## Chondroitin sulfate synthase 1 (CHSY1) in Homo sapiens [Q86X52]

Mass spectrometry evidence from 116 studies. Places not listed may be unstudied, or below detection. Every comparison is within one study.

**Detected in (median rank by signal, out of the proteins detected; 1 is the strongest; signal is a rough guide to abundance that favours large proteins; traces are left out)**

• cultured adipocytes | rank 300 of 6000 (1 study)
• soleus muscle | rank 520 of 5800 (1 study)
• bone marrow plasma cells | rank 570 of 3900 (1 study)
• iPSC-derived cardioids | rank 1300 of 4600 (1 study)
• midbrain organoids | rank 1500 of 6300 (1 study)
• D283 Med cells | rank 3200 of 9600 (1 study)
• mesenchymal stem cells | rank 2800 of 6900 (2 studies, 2700 to 2800)
• THP-1 macrophages (Homo sapiens with Vaccinia virus) | rank 2900 of 7200 (1 study)
• lentoid bodies | rank 3200 of 8700 (1 study)
• THP-1 macrophages | rank 2800 of 6000 (2 studies, 2600 to 2900)
• Hs 578T cells | rank 2700 of 5800 (1 study)
• TIG-3 cells | rank 3000 of 6700 (1 study)
• ARPE-19 cells | rank 3700 of 8300 (1 study)
• breast | rank 3600 of 7300 (1 study)
• breast tumor | rank 2800 of 4100 (1 study)
• articular chondrocytes | rank 3700 of 7200 (1 study)
• LM2 cells | rank 3800 of 7400 (1 study)
• iPSC-derived cardiomyocytes | rank 4100 of 8800 (2 studies, 3600 to 4700)
• proximal tubular epithelial cells | rank 3500 of 6400 (1 study)
• JJN-3 cells | rank 4100 of 8400 (1 study)
• cholangiocytes | rank 3900 of 7500 (1 study)
• AML cells | rank 3700 of 6000 (1 study)
• iPSC-derived endothelial cells | rank 4000 of 6700 (1 study)
• CD34+ hematopoietic stem/progenitor cells | rank 4100 of 7000 (1 study)
• cardiac organoids | rank 4000 of 6600 (1 study)
• CD8+ CAR-T cells | rank 4000 of 6400 (1 study)
• OPM-2 cells | rank 4500 of 8100 (1 study)
• gingival fibroblasts (Homo sapiens with Human alphaherpesvirus 1) | rank 3600 of 5200 (1 study)
• embryoid bodies | rank 4900 of 9500 (1 study)
• iPSC-derived neurons | rank 4500 of 8100 (2 studies, 3800 to 5300)
• IMR-90 cells | rank 4400 of 7500 (1 study)
• THP-1 cells | rank 4100 of 6200 (3 studies, 2500 to 4100)
• MV4-11 cells | rank 4500 of 7400 (3 studies, 3200 to 4800)
• iPSC-derived astrocytes (Homo sapiens with JC polyomavirus) | rank 4500 of 7600 (1 study)
• induced pluripotent stem cells | rank 4700 of 8000 (5 studies, 3900 to 6100)
• cerebral organoids | rank 4700 of 7800 (1 study)
• HAP1 cells | rank 4500 of 7100 (2 studies, 4400 to 4600)
• iPSC-derived astrocytes | rank 4400 of 6900 (2 studies)
• kidney tubular epithelial cells | rank 5100 of 9200 (1 study)
• bone marrow mesenchymal stem cells | rank 4500 of 7100 (1 study)
• CD4+ T cells | rank 4700 of 7700 (1 study)
• N/TERT-1 keratinocytes | rank 4500 of 6900 (1 study)
• prostate cancer organoids | rank 4500 of 7100 (1 study)
• LP-1 cells | rank 4900 of 8100 (1 study)
• A375 cells | rank 4700 of 7400 (4 studies, 4200 to 5300)
• HFFF2 cells (Homo sapiens with Human betaherpesvirus 5) | rank 4500 of 6800 (1 study)
• osteoblasts | rank 4600 of 7100 (1 study)
• HEK293 cells | rank 5000 of 8100 (3 studies, 4500 to 7200)
• MDA-MB-231 cells | rank 4400 of 6400 (1 study)
• fibroblasts | rank 4800 of 7500 (2 studies, 4400 to 5100)
• T-REx-293 cells | rank 5300 of 8900 (1 study)
• embryonic stem cells | rank 4700 of 6900 (1 study)
• A549 cells (Homo sapiens with Influenza A virus) | rank 5200 of 8600 (1 study)
• COR-L24 cells | rank 5200 of 8500 (1 study)
• BE(2)-C cells | rank 4900 of 7400 (1 study)
• HFFF2 cells | rank 4700 of 6700 (1 study)
• NCI-H929 cells | rank 5300 of 8500 (1 study)
• SH-SY5Y cells | rank 5400 of 9000 (6 studies, 4900 to 6200)
• GSC456 glioblastoma stem cells | rank 4800 of 7000 (1 study)
• urothelial cells (Homo sapiens with BK polyomavirus) | rank 5000 of 7500 (1 study)
• fibroblasts (Homo sapiens with Murine respirovirus) | rank 5000 of 7300 (1 study)
• urothelial cells | rank 5100 of 7500 (1 study)
• Merkel cell carcinoma xenograft tumor (Homo sapiens with Mus musculus) | rank 6100 of 11000 (1 study)
• renal proximal tubular epithelial cells | rank 5100 of 7500 (1 study)
• iPSC-derived macrophages | rank 5600 of 9100 (1 study)
• BT-20 cells | rank 5300 of 8100 (1 study)
• renal proximal tubular epithelial cells (Homo sapiens with BK polyomavirus) | rank 5200 of 7500 (1 study)
• PC-3 cells | rank 5200 of 7500 (1 study)
• prostate cancer cells | rank 5500 of 8400 (2 studies, 4800 to 6200)
• HT-1080 cells | rank 5500 of 8200 (1 study)
• HEK293T cells | rank 5900 of 9600 (3 studies, 3700 to 6000)
• 1321N1 cells | rank 6400 of 11000 (1 study)
• HCT116 cells | rank 6300 of 9900 (2 studies, 5600 to 6900)
• A549 cells | rank 5900 of 8700 (2 studies, 5500 to 6200)
• LNCaP cells | rank 5900 of 8800 (1 study)
• Mast97 cells | rank 6100 of 8700 (1 study)
• SK-MEL-28 cells | rank 6900 of 11000 (1 study)
• NCI-H660 cells | rank 6600 of 9500 (1 study)
• MDA-MB-468 cells | rank 7400 of 11000 (1 study)

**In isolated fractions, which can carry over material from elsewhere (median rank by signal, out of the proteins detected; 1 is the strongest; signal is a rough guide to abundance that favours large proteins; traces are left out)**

• HEK293T cells, REEP5-positive ER membrane vesicles | rank 910 of 3700 (1 study)
• rhabdomyosarcoma cells, membranes | rank 900 of 3300 (1 study)
• metastatic melanoma tissue, extracellular vesicles | rank 1700 of 6000 (1 study)
• A549 cells, early endosomes (Homo sapiens with Influenza A virus) | rank 2100 of 7400 (1 study)

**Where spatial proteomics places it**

• Golgi apparatus | U2OS cells, THP-1 cells, iNeurons
• golgi apparatus | Flp-In 293 cells, HEK293 cells, THP-1 cells
• Golgi apparatus, including endosome and lysosome | HCC827 cells, MCF7 cells, NCI-H322 cells, U251 cells

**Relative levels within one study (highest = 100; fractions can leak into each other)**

• HCC1187 cells 100, BT-549 cells 88, MCF7 cells 69, LCC2 cells 60, down to HCC1937 cells 33
• HCC2157 cells 100, BT-549 cells 89, HCC1599 cells 72, MDA-MB-231 cells 66, down to HCC1937 cells 54
• fractions of HEK293T cells: REEP5-positive ER membrane vesicles 100, microsomes 26, whole 12

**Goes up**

• 22Rv1 prostate cancer cells vs benign RWPE-1 cells, both in MEM [human 22Rv1 prostate cancer cells vs human RWPE-1 benign prostate epithelial cells]: 1.6x (n=3)
• EBV infection (28 days) vs uninfected [primary B cells isolated from human peripheral blood and cultured]: 2.1x (n=3)
• colon tumour vs non-tumour mucosa [extracellular vesicles isolated from the interstitium of human colon tissue]: 2.9x (n=10)
• chronic heat stress 39 °C for 4 days vs 37 °C, wild type [human HEK293T cells]: 1.6x (n=3)
• chronic heat stress 39 °C for 4 days vs 37 °C, Hsp90α knockout [human HEK293T cells]: 1.7x (n=3)
• chronic heat stress 39 °C for 4 days vs 37 °C, Hsp90β knockout [human HEK293T cells]: 1.7x (n=3)
• ATG12 knockout vs wild type [day-12 induced neurons derived from human H9 embryonic stem cells]: 1.3x (n=3)
• ATG12 knockout vs wild type [human H9 embryonic stem cell-derived induced neurons at day 20 of differentiation]: 1.4x (n=4)
• iPSC 201B7 vs parental dermal fibroblasts [human induced pluripotent stem cells 201B7 vs human dermal fibroblasts HDF1388 in culture]: 1.5x (n=3)
• day 60 vs day 5 of maturation, cTnC D65A mutant [human iPSC-derived cardiomyocytes]: quantified only in D65A day 60 flat (n=3)
• pitavastatin (24 h) vs DMSO, in BRAF-inhibitor resistant cells [human K029A melanoma cells]: 1.4x (n=3)
• CDS2 knockout vs control sgRNA [human K562 leukemia cells]: 2x (n=4)
• LNCaP prostate cancer cells vs benign RWPE-1 cells, both in MEM [human LNCaP prostate cancer cells vs human RWPE-1 benign prostate epithelial cells]: 1.6x (n=3)
• compound T (48 h) vs DMSO [human LNCaP cells]: 1.8x (n=3)
• 500 nM brequinar (7 days) vs DMSO [human PaTu-8902 pancreatic cancer cells]: 1.3x (n=3)
• doxycycline-induced EWSR1-FLI1 knockdown vs untreated [human RD-ES Ewing sarcoma cells with doxycycline-inducible EWSR1-FLI1 shRNA]: 1.8x (n=3)
• DOT1L inhibitor plus EZH2 inhibitor vs DMSO [human SU-DHL-6 diffuse large B cell lymphoma cells]: 1.5x (n=4)
• 1 nM R1881 for 28 h vs DMSO [human VCaP prostate cancer cells after 2 days in hormone-deprived medium]: 1.9x (n=3)

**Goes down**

• vemurafenib (24 h) vs untreated [human A375 melanoma cells]: 1.5x (n=3)
• 14 days of differentiation (PBS) vs undifferentiated [human neural stem cells differentiated in culture for 14 days vs human neural stem cells in culture]: 1.7x (n=3)
• auxin-induced UPF1 depletion (24 h) vs DMSO [human HCT116 cells with auxin-inducible degron-tagged UPF1]: 1.7x (n=4)
• PNPLA3-I148M vs wild-type PNPLA3, both treated with oleic acid for 16 h [human Hep3B hepatoma cells with endogenous PNPLA3 (HiBiT-tagged)]: 1.4x (n=8)
• Inflachromene (5 days) vs untreated [proliferative early-passage human IMR90 lung fibroblasts]: 1.6x (n=3)
• day 7 of neuronal induction vs undifferentiated iPSCs [human iPSC-derived cells carrying doxycycline-inducible NGN2, cultured feeder-free]: 1.7x (n=3)
• day 14 of neuronal differentiation vs undifferentiated iPSCs [human KOLF2.1J iPSCs differentiated into neurons in culture]: 1.5x (n=5)
• day 21 of neuronal differentiation vs undifferentiated iPSCs [human KOLF2.1J iPSCs differentiated into neurons in culture]: 1.8x (n=5)
• activation for 6 h vs unstimulated [human Jurkat T cells]: 2.2x (n=3)
• pitavastatin plus GGPP vs pitavastatin alone, in BRAF-inhibitor resistant cells [human K029A melanoma cells]: 1.3x (n=3)
• differentiation day 1 (24 h) vs proliferating myoblasts (day -1) [immortalized human KM155C25 skeletal muscle satellite cells]: 3x (n=3)
• differentiation day 2 (48 h) vs proliferating myoblasts (day -1) [immortalized human KM155C25 skeletal muscle satellite cells]: 1.7x (n=3)
• differentiation day 3 (72 h) vs proliferating myoblasts (day -1) [immortalized human KM155C25 skeletal muscle satellite cells]: 1.4x (n=3)
• KSFM vs MEM culture medium in RWPE-1 cells [human RWPE-1 benign prostate epithelial cells]: 1.7x (n=3)
• differentiation for 10 days vs undifferentiated, wild type [human SH-SY5Y neuroblastoma cells]: 1.6x (n=3)

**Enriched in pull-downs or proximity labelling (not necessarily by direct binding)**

• SLC4A4 pull-down vs GFP alone [StrepTactin pull-downs from doxycycline-induced human HEK 293 cells overexpressing a Strep-HA-tagged bait]: quantified only in SLC4A4 (n=2)
• AS25 monobody pull-down vs HA4 Y87A control monobody pull-down [streptavidin pull-downs with biotinylated monobodies from human K562 cell lysate]: quantified only in AS25 (n=3)

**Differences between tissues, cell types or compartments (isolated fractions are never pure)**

• late vs early endosomes, infected without amphotericin B [Homo sapiens A549 cells]: 3.9x lower (n=3)
• nuclear vs cytoplasmic fraction, mock-infected [Homo sapiens foreskin fibroblasts]: 9.9x higher (n=3)
• microsomes vs cell lysate [human HEK293T cells expressing cleavable epitope-tagged REEP5]: 1.8x higher (n=3)
• microsomes vs cell lysate [human HEK293T cells expressing cleavable epitope-tagged SEC61b]: 1.9x higher (n=3)